Danio rerio xpo1b (Exportin 1 (CRM1 homolog, yeast) b)

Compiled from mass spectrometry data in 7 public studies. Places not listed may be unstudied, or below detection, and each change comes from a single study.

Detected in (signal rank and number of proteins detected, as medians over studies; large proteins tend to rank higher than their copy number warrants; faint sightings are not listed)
sperm: rank 370 of 4700 (1 study)
PAC2 cells: rank 650 of 6400 (1 study)
larva: rank 1900 of 6000 (1 study)
atrium: rank 2000 of 5300 (1 study)
ventricle: rank 2200 of 5000 (1 study)
larval trunk: rank 2600 of 5700 (1 study)
eye: rank 1900 of 2700 (1 study)
embryo: rank 3300 of 7700 (1 study)